## Mus musculus Insulin receptor substrate 2 (Irs2) (entries 1 to 155 of 311)

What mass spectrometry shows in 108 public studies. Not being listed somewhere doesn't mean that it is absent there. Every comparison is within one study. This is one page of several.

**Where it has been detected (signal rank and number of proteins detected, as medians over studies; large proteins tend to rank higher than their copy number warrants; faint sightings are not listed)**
- MH22a cells  #620 of 6300 (1 study)
- mammary tumor cells  #790 of 2700 (1 study)
- Neuro-2a cells  #1700 of 6900 (3 studies, 1600 to 3900)
- dorsal root ganglion  #2100 of 8800 (2 studies, 1200 to 3000)
- MIN6 cells  #2500 of 8300 (1 study)
- thalamus  #3400 of 8800 (1 study)
- nucleus pulposus  #2400 of 4300 (1 study)
- pancreatic cancer cells  #3200 of 7100 (1 study)
- NIH-3T3 cells  #2900 of 5700 (1 study)
- cortical neurons  #3500 of 8600 (1 study)
- mIMCD3 cells  #2800 of 5400 (1 study)
- corpus callosum  #2600 of 4500 (1 study)
- lung adenocarcinoma cells  #2900 of 5500 (1 study)
- natural killer cells  #2800 of 4600 (1 study)
- podocytes  #3700 of 7400 (1 study)
- posterior presomitic mesoderm  #3700 of 7400 (1 study)
- somites  #3900 of 7800 (1 study)
- primary neurons  #4300 of 9200 (1 study)
- cerebral cortex  #3700 of 6600 (5 studies, 1900 to 4800)
- embryonic fibroblasts  #3800 of 6900 (6 studies, 1500 to 5900)
- midbrain  #3200 of 5100 (1 study)
- striatum  #3900 of 7200 (4 studies, 3100 to 4500)
- dentate gyrus  #3200 of 4700 (1 study)
- brain  #4000 of 7400 (9 studies, middle half 3600 to 4300)
- anterior presomitic mesoderm  #4100 of 7800 (1 study)
- spinal cord neural stem cells  #3500 of 5400 (1 study)
- Hepa 1-6 cells  #4300 of 7800 (1 study)
- cerebellum  #4100 of 6900 (3 studies, 3400 to 4500)
- hippocampal neurons  #4300 of 7300 (2 studies, 3400 to 5200)
- kidney  #4600 of 8200 (2 studies, 3700 to 5500)
- liver  #4100 of 6500 (9 studies, middle half 3500 to 5000)
- retina  #3900 of 5800 (1 study)
- NSC-34 cells  #4100 of 6300 (1 study)
- spinal cord  #4400 of 6900 (1 study)
- prefrontal cortex  #4200 of 6300 (2 studies, 4200 to 4300)
- hippocampus  #4500 of 6600 (8 studies, middle half 3500 to 4600)
- spinal cord macrophages  #5100 of 8400 (1 study)
- hepatoma cells  #5200 of 8600 (1 study)
- Th2 cells  #4800 of 7200 (2 studies, 4800 to 4900)
- visceral adipose tissue  #5500 of 8700 (1 study)
- subcutaneous adipose tissue  #5600 of 8700 (1 study)
- CD8+ T cells  #5300 of 7900 (1 study)
- glomeruli  #6200 of 9700 (1 study)
- lung  #6400 of 9700 (1 study)

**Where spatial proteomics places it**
- cytoplasm  liver

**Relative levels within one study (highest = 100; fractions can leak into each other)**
- dorsal root ganglion 100, dorsal spinal cord 88, sciatic nerve 24
- posterior presomitic mesoderm 100, somites 36, anterior presomitic mesoderm 27

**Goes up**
- MYCi361 vs untreated, both activated, in primary B cells from mouse lymph nodes: 5.3× (n=3)
- TLR9 ligand added vs none, in Rock1 knockout B cells stimulated with anti-IgM and anti-CD40, in splenic CD23+ B cells from mice, purified and stimulated in vitro: 1.4× (n=4)
- anti-CD40 (40 h) vs naive, in B cells purified from lymph nodes of adult C57BL/6 mice: quantified only in CD40 (n=3)
- anti-IgM (40 h) vs naive, in B cells purified from lymph nodes of adult C57BL/6 mice: quantified only in IgM (n=3)
- 4 weeks vs 1 week of age, in brain of C57BL/6J mice: 1.5× (n=9)
- CD3/CD28 activation for 24 h vs non-stimulated, empty vector, in primary CD4+ T cells from mice transduced with an empty vector: 1.8× (n=4)
- CD3/CD28 activation for 48 h vs non-stimulated, empty vector, in primary CD4+ T cells from mice transduced with an empty vector: 4.1× (n=4)
- Usp30 knockout vs wild type, both restimulated with anti-CD3 for 4.5 h, in in vitro activated cytotoxic T lymphocytes from mouse, maintained in IL-2: 1.8× (n=4)
- pilocarpine (24 h) vs sham, in hippocampus of adult male C57BL/6N mice: 1.3× (n=4)
- CDAHFD vs regular chow, in liver of mice: 1.7× (n=6)
- liver-specific Lonp1 knockout vs wild type, in liver of mice: 3.1× (n=3)
- low arginine vs normal arginine medium, both with GCN2iB, in mouse MBEC4 brain microvascular endothelial cells: 1.9× (n=3)
- cerulein-induced acute pancreatitis vs sham, in pancreas of mice: 1.9× (n=6)
- beta-cell Vps41 knockout vs floxed control, in pancreatic islets of female mice: 4.3× (n=3)
- IL-1β and IL-23 (psoriatic) vs IL-7 alone (homeostatic), in in vitro-expanded IL-17-producing γδ T cells from mouse lymph nodes: 2.3× (n=12)

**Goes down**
- FOXK1 overexpression vs empty vector, both activated with CD3/CD28 for 48 h, in primary CD4+ T cells from mice transduced with a Foxk1 vector vs primary CD4+ T cells from mice transduced with an empty vector: 2× (n=4)
- wild-type C. rodentium-attached cells (6 dpi) vs uninfected, in EpCAM+ colonic epithelial cells sorted from distal colon of C57BL/6 mice: 2× (n=3)
- CRM12 C. rodentium-attached cells (6 dpi) vs uninfected, in EpCAM+ colonic epithelial cells sorted from distal colon of C57BL/6 mice: 2× (n=3)
- cycloheximide vs none, during 4.5 h anti-CD3 restimulation, Usp30 knockout, in in vitro activated cytotoxic T lymphocytes from mouse, maintained in IL-2: 1.9× (n=4)
- CYLD-deficient vs wild-type, day 3 of reprogramming, in mouse embryonic fibroblasts and early iPSC colonies during reprogramming with Yamanaka factors: quantified only in WT day 3 (n=3)
- CYLD-deficient vs wild-type, day 4 of reprogramming, in mouse embryonic fibroblasts and early iPSC colonies during reprogramming with Yamanaka factors: quantified only in WT day 4 (n=3)
- 6-AN/Cys@ZIF-8 (24 h) vs untreated, in mouse Hepa1-6 hepatoma cells: 1.6× (n=4)
- Slc6a6 (TauT) knockout vs wild type, in Lin-negative leukemia stem cells sorted from spleens of leukemic mice: 2.3× (n=5)
- hepatocyte Tsc1 knockout with RagA GTP vs wild type, in livers of adult female mice after 24 h fasting: 1.9× (n=4)
- tirapazamine-resistant subline (kept in 5 µM tirapazamine) vs parental line, in mouse MH22a hepatoma cells: 1.4× (n=3)

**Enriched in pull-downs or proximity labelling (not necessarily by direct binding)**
- PSD95 turboID vs no turboID, in streptavidin pull-downs of biotinylated proteins from mouse cortical neurons: 3.4× (n=2)
- Advillin-Cre TurboID vs Cre-negative control, both given biotin water, in streptavidin pull-downs from L3-L5 dorsal root ganglia of adult mice fed biotin water: quantified only in TurboID neurons (n=8)
- HA-FLAG-CCNF pull-down vs HA-FLAG-TBC1D7 pull-down, in anti-HA pull-downs from mouse N2a cells stably expressing HA-FLAG-tagged proteins: 3.1× (n=3)
- PSD-targeted TurboID vs no TurboID, in streptavidin pull-downs from somatosensory cortex of Tlx3-Cre mice (layer 5 IT neurons): quantified only in Tlx3 PSD (n=2)
- PSD-targeted TurboID vs no TurboID, in streptavidin pull-downs from somatosensory cortex of Sim1-Cre mice (layer 5 PT neurons): quantified only in Sim1 PSD (n=2)

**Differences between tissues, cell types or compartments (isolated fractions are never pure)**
- kidney vs brain, in Mus musculus: 2.1× lower (n=2)
- kidney vs brain, in Mus musculus: 1.4× lower (n=2)
- liver vs brain, in Mus musculus: 1.8× lower (n=2)
- liver vs brain, in Mus musculus: 1.4× lower (n=2)
- posterior PSM vs anterior PSM, in Mus musculus: 3.4× higher (n=3)

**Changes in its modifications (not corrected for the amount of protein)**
- S1089 phosphorylation (P81122): 72 h of epiblast-like cell induction vs untreated, in mouse embryonic stem cells (E14TG2a) differentiated towards epiblast-like cells: 6.5× higher (n=4)
- S1089 phosphorylation (P81122): pilocarpine-induced status epilepticus vs mock treatment, both 24 h after, diazepam given to both, in hippocampus of adult male C57BL/6N mice: 1.6× higher (n=4)
- S1089 phosphorylation (P81122): long-acting glucagon analogue vs vehicle, chow diet, in liver of mice: 2× higher (n=4)
- S1089 phosphorylation (P81122): 450 mOsm/l medium vs 350 mOsm/l control, both at 37 °C, in quiescent primary lung fibroblasts from mice, grown to confluence in culture: 1.4× higher (n=2)
- S1089 phosphorylation (P81122): 32 °C vs 37 °C, both in 350 mOsm/l medium, in quiescent primary lung fibroblasts from mice, grown to confluence in culture: 1.5× lower (n=2)
- S1089 phosphorylation (P81122): Fgfr2 lacking exon 18 overexpression vs GFP, in mouse NMuMG mammary epithelial cells stably expressing the indicated construct: 1.9× lower (n=4)
- S1089 phosphorylation (P81122): Fgfr2 lacking exon 18 vs full-length Fgfr2, in mouse NMuMG mammary epithelial cells stably expressing the indicated construct: 1.9× lower (n=4)
- S1098 phosphorylation (P81122): Fgfr2 lacking exon 18 overexpression vs GFP, in mouse NMuMG mammary epithelial cells stably expressing the indicated construct: quantified only in GFP control (n=4)
- S1138 phosphorylation (P81122): insulin (100 nM, 10 min) vs no insulin, in dexamethasone-treated cells, in mouse 3T3-L1 adipocytes differentiated in culture: 1.7× higher (n=4)
- S1138 phosphorylation (P81122): Ybx1 shRNA knockdown vs non-targeting shRNA, in mouse Ba/F3 pro-B cells expressing JAK2 V617F: 1.5× higher (n=4)
- S1138 phosphorylation (P81122): Fgfr2 lacking exon 18 vs full-length Fgfr2, in mouse NMuMG mammary epithelial cells stably expressing the indicated construct: 2× lower (n=4)
- S1151 phosphorylation (P81122): insulin stimulation vs no insulin, both untreated, in 3T3-L1 adipocytes differentiated in culture from fibroblasts: 2× higher (n=4)
- S1151 phosphorylation (P81122): insulin (100 nM, 10 min) vs no insulin, in dexamethasone-treated cells, in mouse 3T3-L1 adipocytes differentiated in culture: 2.2× higher (n=4)
- S1151 phosphorylation (P81122): chronic insulin vs untreated, both insulin-stimulated, in mouse 3T3-L1 adipocytes differentiated in culture: 2.2× lower (n=4)
- S1151 phosphorylation (P81122): TNF vs untreated, both insulin-stimulated, in mouse 3T3-L1 adipocytes differentiated in culture: 1.9× lower (n=4)
- S1151 phosphorylation (P81122): 72 h of epiblast-like cell induction vs untreated, in mouse embryonic stem cells (E14TG2a) differentiated towards epiblast-like cells: 8.5× higher (n=4)
- S1151 phosphorylation (P81122): Fgfr2 lacking exon 18 vs full-length Fgfr2, in mouse NMuMG mammary epithelial cells stably expressing the indicated construct: 2.1× lower (n=4)
- S1163 phosphorylation (P81122): insulin stimulation vs no insulin, both untreated, in 3T3-L1 adipocytes differentiated in culture from fibroblasts: quantified only in control insulin (n=4)
- S1163 phosphorylation (P81122): insulin (100 nM, 10 min) vs no insulin, in control cells, in mouse 3T3-L1 adipocytes differentiated in culture: quantified only in control insulin (n=6)
- S1163 phosphorylation (P81122): insulin (100 nM, 10 min) vs no insulin, in dexamethasone-treated cells, in mouse 3T3-L1 adipocytes differentiated in culture: 6.8× higher (n=4)
- S1163 phosphorylation (P81122): insulin (100 nM, 10 min) vs no insulin, in MPQ-treated cells, in mouse 3T3-L1 adipocytes differentiated in culture: 10× higher (n=4)
- S1163 phosphorylation (P81122): TNF vs untreated, both insulin-stimulated, in mouse 3T3-L1 adipocytes differentiated in culture: 1.8× lower (n=4)
- S1165 phosphorylation (P81122): insulin (100 nM, 10 min) vs no insulin, in control cells, in mouse 3T3-L1 adipocytes differentiated in culture: 1.8× lower (n=6)
- S1165 phosphorylation (P81122): dexamethasone vs untreated, both insulin-stimulated, in mouse 3T3-L1 adipocytes differentiated in culture: 2× higher (n=4)
- S1165 phosphorylation (P81122): dexamethasone vs untreated, both unstimulated, in mouse 3T3-L1 adipocytes differentiated in culture: 1.6× higher (n=4)
- S1165 phosphorylation (P81122): 72 h of epiblast-like cell induction vs untreated, in mouse embryonic stem cells (E14TG2a) differentiated towards epiblast-like cells: 8.3× higher (n=4)
- S1165 phosphorylation (P81122): pilocarpine-induced status epilepticus vs mock treatment, both 24 h after, diazepam given to both, in hippocampus of adult male C57BL/6N mice: 1.3× higher (n=4)
- S1165 phosphorylation (P81122): 450 mOsm/l medium vs 350 mOsm/l control, both at 37 °C, in quiescent primary lung fibroblasts from mice, grown to confluence in culture: 1.3× higher (n=2)
- S1165 phosphorylation (P81122): BVD-523 vs no inhibitor, Erk1 R84S, day 3, in mouse NIH3T3 cell clones stably expressing human Erk1: 2× lower (n=3)
- S1165 phosphorylation (P81122): Fgfr2 lacking exon 18 overexpression vs GFP, in mouse NMuMG mammary epithelial cells stably expressing the indicated construct: 2.1× lower (n=4)
- S1165 phosphorylation (P81122): Fgfr2 lacking exon 18 vs full-length Fgfr2, in mouse NMuMG mammary epithelial cells stably expressing the indicated construct: 1.8× lower (n=4)
- S1165 phosphorylation (P81122): Fgfr2 lacking exon 18 fused to Bicc1 vs full-length Fgfr2 fused to Bicc1, in mouse NMuMG mammary epithelial cells stably expressing the indicated construct: 2.2× lower (n=3)
- S1190 phosphorylation (P81122): insulin (100 nM, 10 min) vs no insulin, in control cells, in mouse 3T3-L1 adipocytes differentiated in culture: 12× higher (n=6)
- S1190 phosphorylation (P81122): insulin (100 nM, 10 min) vs no insulin, in dexamethasone-treated cells, in mouse 3T3-L1 adipocytes differentiated in culture: 14× higher (n=4)
- S1190 phosphorylation (P81122): chronic insulin vs untreated, both insulin-stimulated, in mouse 3T3-L1 adipocytes differentiated in culture: 4.2× lower (n=4)
- S1257 phosphorylation (P81122): BCNU and auranofin (2 h) vs untreated, both stimulated with insulin, in 3T3-L1 adipocytes differentiated in culture from fibroblasts: 3× lower (n=4)
- S1257 phosphorylation (P81122): insulin stimulation vs no insulin, both untreated, in 3T3-L1 adipocytes differentiated in culture from fibroblasts: quantified only in control insulin (n=4)
- S1257 phosphorylation (P81122): insulin (100 nM, 10 min) vs no insulin, in control cells, in mouse 3T3-L1 adipocytes differentiated in culture: quantified only in control insulin (n=6)
- S1257 phosphorylation (P81122): insulin (100 nM, 10 min) vs no insulin, in MPQ-treated cells, in mouse 3T3-L1 adipocytes differentiated in culture: quantified only in MPQ insulin (n=4)
- S1257 phosphorylation (P81122): dexamethasone vs untreated, both insulin-stimulated, in mouse 3T3-L1 adipocytes differentiated in culture: 2.2× higher (n=4)
- S1266 phosphorylation (P81122): BCNU and auranofin (2 h) vs untreated, both stimulated with insulin, in 3T3-L1 adipocytes differentiated in culture from fibroblasts: 2× lower (n=4)
- S1266 phosphorylation (P81122): insulin stimulation vs no insulin, both untreated, in 3T3-L1 adipocytes differentiated in culture from fibroblasts: 5.7× higher (n=4)
- S1266 phosphorylation (P81122): HBSS starvation (1 h) vs fed DMEM, in ULK1-re-expressing cells, in ULK1/ULK2 double knockout mouse embryonic fibroblasts: 3.6× lower (n=5)
- S1266 phosphorylation (P81122): 450 mOsm/l medium vs 350 mOsm/l control, both at 37 °C, in quiescent primary lung fibroblasts from mice, grown to confluence in culture: 2.6× higher (n=2)
- S3 phosphorylation (P81122): chronic insulin vs untreated, both insulin-stimulated, in mouse 3T3-L1 adipocytes differentiated in culture: 2.4× lower (n=4)
- S303 phosphorylation (P81122): insulin (100 nM, 10 min) vs no insulin, in control cells, in mouse 3T3-L1 adipocytes differentiated in culture: 2.1× higher (n=6)
- S303 phosphorylation (P81122): insulin (100 nM, 10 min) vs no insulin, in dexamethasone-treated cells, in mouse 3T3-L1 adipocytes differentiated in culture: 3.3× higher (n=4)
- S303 phosphorylation (P81122): insulin (100 nM, 10 min) vs no insulin, in TNF-treated cells, in mouse 3T3-L1 adipocytes differentiated in culture: 2.6× higher (n=4)
- S303 phosphorylation (P81122): insulin (100 nM, 10 min) vs no insulin, in MPQ-treated cells, in mouse 3T3-L1 adipocytes differentiated in culture: 2.3× higher (n=4); this study has 4 more such comparisons
- S303 phosphorylation (P81122): JAK2 V617F vs wild-type JAK2, both untreated, in mouse Ba/F3 pro-B cells expressing JAK2: 1.8× higher (n=4)
- S303 phosphorylation (P81122): ruxolitinib and EPO vs EPO alone, wild-type JAK2, in mouse Ba/F3 pro-B cells expressing JAK2: 2.6× higher (n=4)
- S303 phosphorylation (P81122): TrkC D240A;D242A knock-in vs wild type, in cortex of 4-6 week-old mice: 1.3× lower (n=4)
- S303 phosphorylation (P81122): HBSS starvation (1 h) vs fed DMEM, in ULK1-re-expressing cells, in ULK1/ULK2 double knockout mouse embryonic fibroblasts: 2.4× lower (n=5)
- S303 phosphorylation (P81122): 72 h of epiblast-like cell induction vs untreated, in mouse embryonic stem cells (E14TG2a) differentiated towards epiblast-like cells: 8.1× higher (n=4)
- S303 phosphorylation (P81122): long-acting glucagon analogue vs vehicle, chow diet, in liver of mice: 4.1× higher (n=4)
- S303 phosphorylation (P81122): Fgfr2 lacking exon 18 overexpression vs GFP, in mouse NMuMG mammary epithelial cells stably expressing the indicated construct: 2× lower (n=4)
- S303 phosphorylation (P81122): Fgfr2 lacking exon 18 vs full-length Fgfr2, in mouse NMuMG mammary epithelial cells stably expressing the indicated construct: 1.9× lower (n=4)
- S303 phosphorylation (P81122): Fgfr2 lacking exon 18 fused to Bicc1 vs full-length Fgfr2 fused to Bicc1, in mouse NMuMG mammary epithelial cells stably expressing the indicated construct: 3.4× lower (n=3)
- S306 phosphorylation (P81122): dexamethasone vs untreated, both insulin-stimulated, in mouse 3T3-L1 adipocytes differentiated in culture: 1.8× higher (n=4)
- S309 phosphorylation (P81122): insulin (100 nM, 10 min) vs no insulin, in dexamethasone-treated cells, in mouse 3T3-L1 adipocytes differentiated in culture: quantified only in dex insulin (n=4)
- S315 phosphorylation (P81122): insulin (100 nM, 10 min) vs no insulin, in control cells, in mouse 3T3-L1 adipocytes differentiated in culture: 12× higher (n=6)
- S315 phosphorylation (P81122): chronic insulin vs untreated, both insulin-stimulated, in mouse 3T3-L1 adipocytes differentiated in culture: 2.9× lower (n=4)
- S315 phosphorylation (P81122): antimycin A vs untreated, both insulin-stimulated, in mouse 3T3-L1 adipocytes differentiated in culture: 2.2× lower (n=4)
- S343 and/or T347 phosphorylation (P81122): insulin (100 nM, 10 min) vs no insulin, in control cells, in mouse 3T3-L1 adipocytes differentiated in culture: quantified only in control insulin (n=6)
- S343 and/or T347 phosphorylation (P81122): insulin (100 nM, 10 min) vs no insulin, in dexamethasone-treated cells, in mouse 3T3-L1 adipocytes differentiated in culture: quantified only in dex insulin (n=4)
- S343 and/or T347 phosphorylation (P81122): 4OHT induction of cRAF-ErT2 (2 h) vs non-induced, both with DMSO, in Erk1-knockout, Erk2-null mouse embryonic stem cells expressing analogue-sensitive Erk2 Q103A and inducible cRAF-ErT2: 2.1× higher (n=3)
- S362 phosphorylation (P81122): insulin stimulation vs no insulin, both untreated, in 3T3-L1 adipocytes differentiated in culture from fibroblasts: 21× higher (n=4)
- S362 phosphorylation (P81122): insulin (100 nM, 10 min) vs no insulin, in control cells, in mouse 3T3-L1 adipocytes differentiated in culture: 12× higher (n=6)
- S362 phosphorylation (P81122): insulin (100 nM, 10 min) vs no insulin, in chronic insulin-treated cells, in mouse 3T3-L1 adipocytes differentiated in culture: 9.7× higher (n=4)
- S362 phosphorylation (P81122): insulin (100 nM, 10 min) vs no insulin, in dexamethasone-treated cells, in mouse 3T3-L1 adipocytes differentiated in culture: 6.5× higher (n=4)
- S362 phosphorylation (P81122): insulin (100 nM, 10 min) vs no insulin, in TNF-treated cells, in mouse 3T3-L1 adipocytes differentiated in culture: 16× higher (n=4); this study has 7 more such comparisons
- S362 phosphorylation (P81122): Ybx1 shRNA knockdown vs non-targeting shRNA, in mouse Ba/F3 pro-B cells expressing JAK2 V617F: 1.9× higher (n=4)
- S362 phosphorylation (P81122): HBSS starvation (1 h) vs fed DMEM, in ULK1-re-expressing cells, in ULK1/ULK2 double knockout mouse embryonic fibroblasts: 9.4× lower (n=5)